## DIMBOA

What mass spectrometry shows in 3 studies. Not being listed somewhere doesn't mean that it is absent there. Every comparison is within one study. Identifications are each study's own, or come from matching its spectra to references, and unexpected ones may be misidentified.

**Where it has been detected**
* colon contents (Mus musculus); 2 studies
* cecum (Mus musculus); 1 study
* stomach contents (Mus musculus); 1 study
* mid small intestine contents (Mus musculus); 1 study
* distal small intestine contents (Mus musculus); 1 study
* cecal contents (Mus musculus); 1 study

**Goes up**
* amoxicillin vs vehicle — luminal contents of the cecum of C57BL/6 mice — 3.7-fold (n=6)